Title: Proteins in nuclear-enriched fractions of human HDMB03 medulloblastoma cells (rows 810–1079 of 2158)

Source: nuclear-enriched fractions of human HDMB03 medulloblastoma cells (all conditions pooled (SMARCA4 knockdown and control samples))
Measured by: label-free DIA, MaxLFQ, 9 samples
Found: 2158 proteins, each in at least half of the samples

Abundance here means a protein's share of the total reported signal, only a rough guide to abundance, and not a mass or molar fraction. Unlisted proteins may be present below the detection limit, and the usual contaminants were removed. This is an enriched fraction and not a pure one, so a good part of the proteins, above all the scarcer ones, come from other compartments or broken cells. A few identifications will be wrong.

MRPL17 (Large ribosomal subunit protein bL17m): 0.021%, usual location: mitochondrion; XRN2 (5'-3' exoribonuclease 2): 0.021%, usual location: nucleus and nucleolus; GADD45GIP1 (Large ribosomal subunit protein mL64): 0.021%, usual location: mitochondrion and nucleus; CPT2 (Carnitine O-palmitoyltransferase 2, mitochondrial): 0.02%, usual location: mitochondrion; MDN1 (Midasin): 0.02%, usual location: nucleus and nucleolus; MRPL37 (Large ribosomal subunit protein mL37): 0.02%, usual location: mitochondrion; DYNC1I2 (Cytoplasmic dynein 1 intermediate chain 2): 0.02%, usual location: cytoplasm and cytoskeleton; CSNK2A1 (Casein kinase II subunit alpha): 0.02%, usual location: nucleus; DNAJA3 (DnaJ homolog subfamily A member 3, mitochondrial): 0.02%, usual location: mitochondrion and cytoplasm; NDUFA5 (NADH dehydrogenase [ubiquinone] 1 alpha subcomplex subunit 5): 0.02%, usual location: mitochondrion; XPO5 (Exportin-5): 0.02%, usual location: nucleus and cytoplasm; UPF1 (Regulator of nonsense transcripts 1): 0.02%, usual location: cytoplasm and p-body; MCM6 (DNA replication licensing factor MCM6): 0.02%, usual location: nucleus and chromosome; VAT1L (Synaptic vesicle membrane protein VAT-1 homolog-like): 0.02%; MEF2D (Myocyte-specific enhancer factor 2D): 0.02%, usual location: nucleus; GCN1 (Stalled ribosome sensor GCN1): 0.02%, usual location: cytoplasm; SGTA (Small glutamine-rich tetratricopeptide repeat-containing protein alpha): 0.02%, usual location: cytoplasm and nucleus; PDCD5 (Programmed cell death protein 5): 0.02%; PRCC (Proline-rich protein PRCC): 0.02%, usual location: nucleus; RPL17 (Large ribosomal subunit protein uL22): 0.02%, usual location: cytoplasm; CBS (Cystathionine beta-synthase): 0.02%, usual location: cytoplasm and nucleus; TOMM22 (Mitochondrial import receptor subunit TOM22 homolog): 0.02%, usual location: mitochondrion; SNRNP40 (U5 small nuclear ribonucleoprotein 40 kDa protein): 0.02%, usual location: nucleus; NELFE (Negative elongation factor E): 0.02%, usual location: nucleus and chromosome; DRAP1 (Dr1-associated corepressor): 0.02%, usual location: nucleus; DPYSL2 (Dihydropyrimidinase-related protein 2): 0.02%, usual location: cytoplasm and cytosol.
PM20D2 (Xaa-Arg dipeptidase): 0.02%; WBP11 (WW domain-binding protein 11): 0.02%, usual location: nucleus and cytoplasm; QKI (KH domain-containing RNA-binding protein QKI): 0.02%, usual location: nucleus and cytoplasm; RAC1 (Ras-related C3 botulinum toxin substrate 1): 0.02%, usual location: cell membrane and melanosome; CTBP1 (C-terminal-binding protein 1): 0.02%, usual location: cytoplasm and nucleus; NEDD8 (Ubiquitin-like protein NEDD8): 0.02%, usual location: nucleus; THRAP3 (Thyroid hormone receptor-associated protein 3): 0.02%, usual location: nucleus and nucleoplasm; ARPC1A (Actin-related protein 2/3 complex subunit 1A): 0.02%, usual location: cytoplasm and cytoskeleton; EIF3G (Eukaryotic translation initiation factor 3 subunit G): 0.02%, usual location: cytoplasm and nucleus; RAB11B (Ras-related protein Rab-11B): 0.019%, usual location: recycling endosome membrane and cytoplasmic vesicle; MRPL38 (Large ribosomal subunit protein mL38): 0.019%, usual location: mitochondrion; PPIE (Peptidyl-prolyl cis-trans isomerase E): 0.019%, usual location: nucleus; PMPCA (Mitochondrial-processing peptidase subunit alpha): 0.019%, usual location: mitochondrion; MRPL3 (Large ribosomal subunit protein uL3m): 0.019%, usual location: mitochondrion; GALK1 (Galactokinase): 0.019%; MACF1 (Microtubule-actin cross-linking factor 1, isoforms 1/2/3/4/5): 0.019%, usual location: cytoplasm and cytoskeleton; UQCRC1 (Cytochrome b-c1 complex subunit 1, mitochondrial): 0.019%, usual location: mitochondrion; MRPL23 (Large ribosomal subunit protein uL23m): 0.019%, usual location: mitochondrion; IARS1 (Isoleucine--tRNA ligase, cytoplasmic): 0.019%, usual location: cytoplasm and cytosol; ARPC4 (Actin-related protein 2/3 complex subunit 4): 0.019%, usual location: cytoplasm and cytoskeleton; GSPT1 (Eukaryotic peptide chain release factor GTP-binding subunit ERF3A): 0.019%; AIMP1 (Aminoacyl tRNA synthase complex-interacting multifunctional protein 1): 0.019%, usual location: nucleus and cytoplasm; LMAN1 (Protein ERGIC-53): 0.019%, usual location: endoplasmic reticulum and Golgi; SNRPB2 (U2 small nuclear ribonucleoprotein B''): 0.019%, usual location: nucleus; RPS9 (Small ribosomal subunit protein uS4): 0.019%, usual location: cytoplasm and nucleus; IK (Protein Red): 0.019%, usual location: nucleus and nucleoplasm.
RAD50 (DNA repair protein RAD50): 0.019%, usual location: nucleus and chromosome; SRRM2 (Serine/arginine repetitive matrix protein 2): 0.019%, usual location: nucleus; UBE2S (Ubiquitin-conjugating enzyme E2 S): 0.019%; MRPS28 (Small ribosomal subunit protein bS1m): 0.019%, usual location: mitochondrion; PNP (Purine nucleoside phosphorylase): 0.019%, usual location: cytoplasm; GTF3C2 (General transcription factor 3C polypeptide 2): 0.019%, usual location: nucleus; DDX19A (ATP-dependent RNA helicase DDX19A): 0.019%, usual location: cytoplasm and nucleus; SPRYD4 (SPRY domain-containing protein 4): 0.019%; SON (Protein SON): 0.019%, usual location: nucleus; LARS1 (Leucine--tRNA ligase, cytoplasmic): 0.018%, usual location: cytoplasm; SEMG1 (Semenogelin-1): 0.018%, usual location: secreted; OTUB1 (Ubiquitin thioesterase OTUB1): 0.018%, usual location: cytoplasm; CLINT1 (Clathrin interactor 1): 0.018%, usual location: cytoplasm and perinuclear region; CMPK1 (UMP-CMP kinase): 0.018%, usual location: nucleus and cytoplasm; YARS2 (Tyrosine--tRNA ligase, mitochondrial): 0.018%, usual location: mitochondrion; G3BP1 (Ras GTPase-activating protein-binding protein 1): 0.018%, usual location: cytoplasm and cytosol; MRPL41 (Large ribosomal subunit protein mL41): 0.018%, usual location: mitochondrion; TTLL12 (Tubulin--tyrosine ligase-like protein 12): 0.018%, usual location: cytoplasm and midbody; KTN1 (Kinectin): 0.018%, usual location: endoplasmic reticulum; ARL2 (ADP-ribosylation factor-like protein 2): 0.018%, usual location: mitochondrion and cytoplasm; MMUT (Methylmalonyl-CoA mutase, mitochondrial): 0.018%, usual location: mitochondrion and cytoplasm; USP39 (Ubiquitin carboxyl-terminal hydrolase 39): 0.018%, usual location: nucleus; UFM1 (Ubiquitin-fold modifier 1): 0.018%, usual location: nucleus and cytoplasm; PSMG1 (Proteasome assembly chaperone 1): 0.018%, usual location: cytoplasm and endoplasmic reticulum; TXNDC12 (Thioredoxin domain-containing protein 12): 0.018%, usual location: endoplasmic reticulum; TFB2M (Dimethyladenosine transferase 2, mitochondrial): 0.018%, usual location: mitochondrion.
PSMB5 (Proteasome subunit beta type-5): 0.018%, usual location: cytoplasm and nucleus; CPSF2 (Cleavage and polyadenylation specificity factor subunit 2): 0.018%, usual location: nucleus; ARPC5 (Actin-related protein 2/3 complex subunit 5): 0.018%, usual location: cytoplasm and cytoskeleton; CHCHD1 (Small ribosomal subunit protein mS37): 0.018%, usual location: mitochondrion and nucleus; EDF1 (Endothelial differentiation-related factor 1): 0.018%, usual location: cytoplasm and nucleus; SMU1 (WD40 repeat-containing protein SMU1): 0.018%, usual location: cytoplasm and nucleus; RAD21 (Double-strand-break repair protein rad21 homolog): 0.018%, usual location: nucleus and chromosome; NUDT9 (ADP-ribose pyrophosphatase, mitochondrial): 0.018%, usual location: mitochondrion; CSDE1 (Cold shock domain-containing protein E1): 0.018%, usual location: cytoplasm and stress granule; NCBP1 (Nuclear cap-binding protein subunit 1): 0.018%, usual location: nucleus and cytoplasm; KCTD12 (BTB/POZ domain-containing protein KCTD12): 0.018%, usual location: presynaptic cell membrane and postsynaptic cell membrane; MAGOH (Protein mago nashi homolog): 0.018%, usual location: nucleus and cytoplasm; MRPL44 (Large ribosomal subunit protein mL44): 0.018%, usual location: mitochondrion; CPSF1 (Cleavage and polyadenylation specificity factor subunit 1): 0.018%, usual location: nucleus and nucleoplasm; PTGES2 (Prostaglandin E synthase 2): 0.018%, usual location: Golgi and cytoplasm; MAD2L1 (Mitotic spindle assembly checkpoint protein MAD2A): 0.018%, usual location: nucleus and chromosome; HARS2 (Histidine--tRNA ligase, mitochondrial): 0.018%, usual location: mitochondrion; DIABLO (Diablo IAP-binding mitochondrial protein): 0.018%, usual location: mitochondrion and cytoplasm; DNAJC9 (DnaJ homolog subfamily C member 9): 0.018%, usual location: nucleus and cytoplasm; BCL7A (B-cell CLL/lymphoma 7 protein family member A): 0.018%; FKBP2 (Peptidyl-prolyl cis-trans isomerase FKBP2): 0.017%, usual location: endoplasmic reticulum; GTF2F1 (General transcription factor IIF subunit 1): 0.017%, usual location: nucleus; NIT2 (Omega-amidase NIT2): 0.017%, usual location: cytoplasm; NMD3 (60S ribosomal export protein NMD3): 0.017%, usual location: cytoplasm and nucleus; MSI1 (RNA-binding protein Musashi homolog 1): 0.017%, usual location: cytoplasm and nucleus; RNASEH2C (Ribonuclease H2 subunit C): 0.017%, usual location: nucleus.
GTF3C4 (General transcription factor 3C polypeptide 4): 0.017%, usual location: nucleus; AIFM1 (Apoptosis-inducing factor 1, mitochondrial): 0.017%, usual location: mitochondrion and cytoplasm; LRRC59 (Leucine-rich repeat-containing protein 59): 0.017%, usual location: microsome membrane and endoplasmic reticulum; AACS (Acetoacetyl-CoA synthetase): 0.017%, usual location: cytoplasm and cytosol; DCXR (L-xylulose reductase): 0.017%, usual location: membrane; GRHPR (Glyoxylate reductase/hydroxypyruvate reductase): 0.017%; FAM136A (Protein FAM136A): 0.017%; USP7 (Ubiquitin carboxyl-terminal hydrolase 7): 0.017%, usual location: nucleus and cytoplasm; GABPA (GA-binding protein alpha chain): 0.017%, usual location: nucleus; PRKAR2A (cAMP-dependent protein kinase type II-alpha regulatory subunit): 0.017%, usual location: cytoplasm and cell membrane; MRPL11 (Large ribosomal subunit protein uL11m): 0.017%, usual location: mitochondrion; UGDH (UDP-glucose 6-dehydrogenase): 0.017%; PSMA2 (Proteasome subunit alpha type-2): 0.017%, usual location: cytoplasm and nucleus; RCN2 (Reticulocalbin-2): 0.017%, usual location: endoplasmic reticulum; RBM10 (RNA-binding protein 10): 0.017%, usual location: nucleus; FAM50A (Protein FAM50A): 0.017%, usual location: nucleus; STK26 (Serine/threonine-protein kinase 26): 0.017%, usual location: cytoplasm and Golgi; MRPS35 (Small ribosomal subunit protein mS35): 0.017%, usual location: mitochondrion; ETF1 (Eukaryotic peptide chain release factor subunit 1): 0.017%, usual location: cytoplasm; CKS1B (Cyclin-dependent kinases regulatory subunit 1): 0.017%; EPRS1 (Bifunctional glutamate/proline--tRNA ligase): 0.017%, usual location: cytoplasm and cytosol; HSD17B8 ((3R)-3-hydroxyacyl-CoA dehydrogenase): 0.017%, usual location: mitochondrion; LAMB1 (Laminin subunit beta-1): 0.017%, usual location: secreted and extracellular space; SLC25A22 (Mitochondrial glutamate carrier 1): 0.017%, usual location: mitochondrion; QTRT1 (Queuine tRNA-ribosyltransferase catalytic subunit 1): 0.017%, usual location: cytoplasm and mitochondrion; DDX50 (ATP-dependent RNA helicase DDX50): 0.017%, usual location: nucleus and nucleolus.
SART1 (U4/U6.U5 tri-snRNP-associated protein 1): 0.017%, usual location: nucleus; ACOT7 (Cytosolic acyl coenzyme A thioester hydrolase): 0.017%, usual location: cytoplasm and cytosol; SMAD3 (Mothers against decapentaplegic homolog 3): 0.017%, usual location: cytoplasm and nucleus; MRPS18B (Small ribosomal subunit protein mS40): 0.017%, usual location: mitochondrion; CBR1 (Carbonyl reductase [NADPH] 1): 0.017%, usual location: cytoplasm; EXOSC9 (Exosome complex component RRP45): 0.017%, usual location: cytoplasm and nucleus; ACTBL2 (Beta-actin-like protein 2): 0.017%, usual location: cytoplasm and cytoskeleton; RPN1 (Dolichyl-diphosphooligosaccharide--protein glycosyltransferase subunit 1): 0.017%, usual location: endoplasmic reticulum and melanosome; RPL13A (Large ribosomal subunit protein uL13): 0.017%, usual location: cytoplasm; BCCIP (BRCA2 and CDKN1A-interacting protein): 0.017%, usual location: nucleus and cytoplasm; SBDS (Ribosome maturation protein SBDS): 0.017%, usual location: cytoplasm and nucleus; MRPS15 (Small ribosomal subunit protein uS15m): 0.017%, usual location: mitochondrion; FARSA (Phenylalanine--tRNA ligase alpha subunit): 0.017%, usual location: cytoplasm; HNRNPLL (Heterogeneous nuclear ribonucleoprotein L-like): 0.017%; RPL9 (Large ribosomal subunit protein uL6): 0.017%, usual location: cytoplasm; DNAJA1 (DnaJ homolog subfamily A member 1): 0.016%, usual location: membrane and cytoplasm; EIF4G1 (Eukaryotic translation initiation factor 4 gamma 1): 0.016%, usual location: cytoplasm and nucleus; ARPC3 (Actin-related protein 2/3 complex subunit 3): 0.016%, usual location: cytoplasm and cytoskeleton; MAT2B (Methionine adenosyltransferase 2 subunit beta): 0.016%; CELF2 (CUGBP Elav-like family member 2): 0.016%, usual location: nucleus and cytoplasm; SMC2 (Structural maintenance of chromosomes protein 2): 0.016%, usual location: nucleus and cytoplasm; H2BC11 (Histone H2B type 1-J): 0.016%, usual location: nucleus and chromosome; CAD (Multifunctional protein CAD): 0.016%, usual location: cytoplasm and nucleus; GGCT (Gamma-glutamylcyclotransferase): 0.016%; AHNAK (Neuroblast differentiation-associated protein AHNAK): 0.016%, usual location: nucleus; MRPL15 (Large ribosomal subunit protein uL15m): 0.016%, usual location: mitochondrion.
NLN (Neurolysin, mitochondrial): 0.016%, usual location: mitochondrion and cytoplasm; RBM12 (RNA-binding protein 12): 0.016%, usual location: nucleus; KIF4A (Chromosome-associated kinesin KIF4A): 0.016%, usual location: nucleus and cytoplasm; MRPL46 (Large ribosomal subunit protein mL46): 0.016%, usual location: mitochondrion; ARPC2 (Actin-related protein 2/3 complex subunit 2): 0.016%, usual location: cytoplasm and cytoskeleton; PRPF4 (U4/U6 small nuclear ribonucleoprotein Prp4): 0.016%, usual location: nucleus; PLRG1 (Pleiotropic regulator 1): 0.016%, usual location: nucleus; TIMM50 (Mitochondrial import inner membrane translocase subunit TIM50): 0.016%, usual location: mitochondrion and nucleus; ACIN1 (Apoptotic chromatin condensation inducer in the nucleus): 0.016%, usual location: nucleus and nucleoplasm; MACROD1 (ADP-ribose glycohydrolase MACROD1): 0.016%, usual location: nucleus; UNG (Uracil-DNA glycosylase): 0.016%, usual location: mitochondrion and nucleus; DNM2 (Dynamin-2): 0.016%, usual location: cytoplasm and cytoskeleton; PSMD4 (26S proteasome non-ATPase regulatory subunit 4): 0.016%; TARS2 (Threonine--tRNA ligase, mitochondrial): 0.016%, usual location: mitochondrion; GMPS (GMP synthase [glutamine-hydrolyzing]): 0.016%, usual location: cytoplasm and cytosol; USP5 (Ubiquitin carboxyl-terminal hydrolase 5): 0.016%, usual location: cytoplasm and stress granule; PPP1R10 (Serine/threonine-protein phosphatase 1 regulatory subunit 10): 0.016%, usual location: nucleus and chromosome; CNPY3 (Protein canopy homolog 3): 0.016%, usual location: endoplasmic reticulum; ACAT2 (Acetyl-CoA acetyltransferase, cytosolic): 0.016%, usual location: cytoplasm and cytosol; PGRMC1 (Membrane-associated progesterone receptor component 1): 0.016%, usual location: microsome membrane and smooth endoplasmic reticulum membrane; NDUFS2 (NADH dehydrogenase [ubiquinone] iron-sulfur protein 2, mitochondrial): 0.016%, usual location: mitochondrion; TXNDC17 (Thioredoxin domain-containing protein 17): 0.016%, usual location: cytoplasm; FBL (rRNA 2'-O-methyltransferase fibrillarin): 0.016%, usual location: nucleus and nucleolus; ATP5F1C (ATP synthase F(1) complex subunit gamma, mitochondrial): 0.016%, usual location: mitochondrion; TST (Thiosulfate sulfurtransferase): 0.016%, usual location: mitochondrion; MRPS31 (Small ribosomal subunit protein mS31): 0.016%, usual location: mitochondrion.
ABHD10 (Palmitoyl-protein thioesterase ABHD10, mitochondrial): 0.016%, usual location: mitochondrion; PNMA2 (Paraneoplastic antigen Ma2): 0.016%, usual location: nucleus and nucleolus; ATP2A2 (Sarcoplasmic/endoplasmic reticulum calcium ATPase 2): 0.016%, usual location: endoplasmic reticulum and sarcoplasmic reticulum membrane; RPS29 (Small ribosomal subunit protein uS14): 0.016%, usual location: cytoplasm and cytosol; UQCRC2 (Cytochrome b-c1 complex subunit 2, mitochondrial): 0.016%, usual location: mitochondrion; DPF2 (Zinc finger protein ubi-d4): 0.016%, usual location: nucleus and cytoplasm; CRYZ (Quinone oxidoreductase): 0.016%, usual location: cytoplasm; NPEPPS (Puromycin-sensitive aminopeptidase): 0.016%, usual location: cytoplasm and cytosol; MYDGF (Myeloid-derived growth factor): 0.016%, usual location: secreted and endoplasmic reticulum; FOXK2 (Forkhead box protein K2): 0.016%, usual location: nucleus and cytoplasm; COA7 (Cytochrome c oxidase assembly factor 7): 0.016%, usual location: mitochondrion; CDC5L (Cell division cycle 5-like protein): 0.016%, usual location: nucleus and cytoplasm; STOML2 (Stomatin-like protein 2, mitochondrial): 0.016%, usual location: cell membrane and mitochondrion; ERP44 (Endoplasmic reticulum resident protein 44): 0.015%, usual location: endoplasmic reticulum; PGRMC2 (Membrane-associated progesterone receptor component 2): 0.015%, usual location: membrane and nucleus; CGGBP1 (CGG triplet repeat-binding protein 1): 0.015%, usual location: nucleus; GATM (Glycine amidinotransferase, mitochondrial): 0.015%, usual location: mitochondrion and cytoplasm; RPRD1A (Regulation of nuclear pre-mRNA domain-containing protein 1A): 0.015%, usual location: nucleus; NAXE (NAD(P)H-hydrate epimerase): 0.015%, usual location: mitochondrion and secreted; ENOPH1 (Enolase-phosphatase E1): 0.015%, usual location: cytoplasm and nucleus; ITPA (Inosine triphosphate pyrophosphatase): 0.015%, usual location: cytoplasm; ZNF706 (Zinc finger protein 706): 0.015%, usual location: cytoplasm and nucleus; HDLBP (Vigilin): 0.015%, usual location: cytoplasm and nucleus; CSRP2 (Cysteine and glycine-rich protein 2): 0.015%, usual location: nucleus; RPL8 (Large ribosomal subunit protein uL2): 0.015%, usual location: cytoplasm; EIF3K (Eukaryotic translation initiation factor 3 subunit K): 0.015%, usual location: nucleus and cytoplasm.
YTHDF2 (YTH domain-containing family protein 2): 0.015%, usual location: cytoplasm and cytosol; ADD1 (Alpha-adducin): 0.015%, usual location: cytoplasm and cytoskeleton; EXOSC4 (Exosome complex component RRP41): 0.015%, usual location: cytoplasm and nucleus; NUDT1 (Oxidized purine nucleoside triphosphate hydrolase): 0.015%, usual location: cytoplasm and cytosol; AARS2 (Alanine--tRNA ligase, mitochondrial): 0.015%, usual location: mitochondrion; WDR1 (WD repeat-containing protein 1): 0.015%, usual location: cytoplasm and cytoskeleton; CENPF (Centromere protein F): 0.015%, usual location: cytoplasm and perinuclear region; BOLA2 (BolA-like protein 2): 0.015%, usual location: cytoplasm and nucleus; GRWD1 (Glutamate-rich WD repeat-containing protein 1): 0.015%, usual location: nucleus and nucleolus; CNN3 (Calponin-3): 0.015%; PITRM1 (Presequence protease, mitochondrial): 0.015%, usual location: mitochondrion; GNPNAT1 (Glucosamine 6-phosphate N-acetyltransferase): 0.015%, usual location: Golgi and endosome membrane; UBE2E1 (Ubiquitin-conjugating enzyme E2 E1): 0.015%, usual location: nucleus; POU2F1 (POU domain, class 2, transcription factor 1): 0.015%, usual location: nucleus; AKR7A2 (Aflatoxin B1 aldehyde reductase member 2): 0.015%, usual location: mitochondrion and Golgi; CARS2 (Probable cysteine--tRNA ligase, mitochondrial): 0.015%, usual location: mitochondrion; ANLN (Anillin): 0.015%, usual location: nucleus and cytoplasm; RDX (Radixin): 0.015%, usual location: cell membrane and cytoplasm; NAA15 (N-alpha-acetyltransferase 15, NatA auxiliary subunit): 0.015%, usual location: cytoplasm and nucleus; SLTM (SAFB-like transcription modulator): 0.015%, usual location: nucleus; NSUN2 (RNA cytosine C(5)-methyltransferase NSUN2): 0.015%, usual location: nucleus and nucleolus; PFDN5 (Prefoldin subunit 5): 0.015%, usual location: nucleus and cytoplasm; MRPL40 (Large ribosomal subunit protein mL40): 0.015%, usual location: mitochondrion; EEF1E1 (Eukaryotic translation elongation factor 1 epsilon-1): 0.015%, usual location: cytoplasm and cytosol; CHORDC1 (Cysteine and histidine-rich domain-containing protein 1): 0.015%; KDM1A (Lysine-specific histone demethylase 1A): 0.015%, usual location: nucleus and chromosome.
NPLOC4 (Nuclear protein localization protein 4 homolog): 0.015%, usual location: cytoplasm and cytosol; DDX23 (Probable ATP-dependent RNA helicase DDX23): 0.015%, usual location: nucleus and chromosome; MRPL24 (Large ribosomal subunit protein uL24m): 0.015%, usual location: mitochondrion; ATPAF1 (ATP synthase mitochondrial F1 complex assembly factor 1): 0.015%, usual location: mitochondrion; ERAL1 (GTPase Era, mitochondrial): 0.015%, usual location: mitochondrion; METAP2 (Methionine aminopeptidase 2): 0.015%, usual location: cytoplasm; MRPS11 (Small ribosomal subunit protein uS11m): 0.015%, usual location: mitochondrion; CCDC134 (Coiled-coil domain-containing protein 134): 0.015%, usual location: endoplasmic reticulum and secreted; POLDIP3 (Polymerase delta-interacting protein 3): 0.015%, usual location: nucleus and cytoplasm; MRPL13 (Large ribosomal subunit protein uL13m): 0.014%, usual location: mitochondrion; SMC4 (Structural maintenance of chromosomes protein 4): 0.014%, usual location: nucleus and cytoplasm; COX4I1 (Cytochrome c oxidase subunit 4 isoform 1, mitochondrial): 0.014%, usual location: mitochondrion; CMSS1 (Protein CMSS1): 0.014%; THOC3 (THO complex subunit 3): 0.014%, usual location: nucleus; KIF5B (Kinesin-1 heavy chain): 0.014%, usual location: cytoplasm and cytoskeleton; RAE1 (mRNA export factor RAE1): 0.014%, usual location: cytoplasm and nucleus; CMBL (Carboxymethylenebutenolidase homolog): 0.014%, usual location: cytoplasm and cytosol; BAX (Apoptosis regulator BAX): 0.014%, usual location: mitochondrion and cytoplasm; PGD (6-phosphogluconate dehydrogenase, decarboxylating): 0.014%, usual location: cytoplasm; SMNDC1 (Survival of motor neuron-related-splicing factor 30): 0.014%, usual location: nucleus and cajal body; IMPDH1 (Inosine-5'-monophosphate dehydrogenase 1): 0.014%, usual location: cytoplasm and nucleus; KIF2C (Kinesin-like protein KIF2C): 0.014%, usual location: cytoplasm and cytoskeleton; VRK1 (Serine/threonine-protein kinase VRK1): 0.014%, usual location: nucleus and cytoplasm; NAMPT (Nicotinamide phosphoribosyltransferase): 0.014%, usual location: nucleus and cytoplasm; RANGAP1 (Ran GTPase-activating protein 1): 0.014%, usual location: cytoplasm and nucleus; PFKM (ATP-dependent 6-phosphofructokinase, muscle type): 0.014%, usual location: cytoplasm.
PPM1G (Protein phosphatase 1G): 0.014%, usual location: cytoplasm and membrane; EARS2 (Nondiscriminating glutamyl-tRNA synthetase EARS2, mitochondrial): 0.014%, usual location: mitochondrion; COPG1 (Coatomer subunit gamma-1): 0.014%, usual location: cytoplasm and Golgi; MRE11 (Double-strand break repair protein MRE11): 0.014%, usual location: nucleus and chromosome; CPSF3 (Cleavage and polyadenylation specificity factor subunit 3): 0.014%, usual location: nucleus; FLNB (Filamin-B): 0.014%, usual location: cytoplasm and cell cortex; PPP1CB (Serine/threonine-protein phosphatase PP1-beta catalytic subunit): 0.014%, usual location: cytoplasm and nucleus; PIN4 (Peptidyl-prolyl cis-trans isomerase NIMA-interacting 4): 0.014%, usual location: nucleus and nucleolus; IGF2BP3 (Insulin-like growth factor 2 mRNA-binding protein 3): 0.014%, usual location: nucleus and cytoplasm; CSTF3 (Cleavage stimulation factor subunit 3): 0.014%, usual location: nucleus.